Homo sapiens IL6R (Interleukin-6 receptor subunit alpha)

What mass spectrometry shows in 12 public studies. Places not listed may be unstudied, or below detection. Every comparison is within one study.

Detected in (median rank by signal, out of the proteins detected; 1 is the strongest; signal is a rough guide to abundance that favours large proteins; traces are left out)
- hCMEC/D3 cells	no. 390 of 3200 (1 study)
- urine	no. 980 of 2000 (3 studies, 710 to 1300)
- THP-1 cells	no. 4300 of 7100 (1 study)

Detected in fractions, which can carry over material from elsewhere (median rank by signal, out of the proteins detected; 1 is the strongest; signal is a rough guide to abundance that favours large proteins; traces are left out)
- THP-1 cells, cell surface	no. 140 of 540 (1 study)
- plasma cells, cell surface	no. 700 of 3500 (1 study)

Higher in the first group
- elesclomol with CuCl2 vs vehicle (DMSO) — human HT-1080 fibrosarcoma cells — 1.7x (n=3)
- RSL3 vs vehicle (DMSO) — human HT-1080 fibrosarcoma cells — 1.8x (n=3)
- induced hepatocytes vs iPSCs, both control — induced hepatocytes differentiated from human iPSCs in culture vs human induced pluripotent stem cells — quantified only in iHep control (n=5)

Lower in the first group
- term vs second trimester gestation — extracellular vesicles isolated from human amniotic fluid — 2.5x (n=6)
- IFN-γ (24 h) vs no IFN-γ, both with negative control siRNA — human NCI-H1944 lung adenocarcinoma cells — 1.7x (n=3)
- IFN-γ (24 h) vs no IFN-γ, both with PTP4A1 siRNA — human NCI-H1944 lung adenocarcinoma cells — 1.6x (n=3)
- MVA infection (4 h) vs mock-infected (4 h) — PMA-differentiated human THP-1 macrophages — 3.2x (n=2)
- MVA infection (12 h) vs mock-infected (12 h) — PMA-differentiated human THP-1 macrophages — 6.8x (n=2)
- MVA infection with cytosine arabinoside (12 h) vs mock-infected (12 h) — PMA-differentiated human THP-1 macrophages — 4.5x (n=2)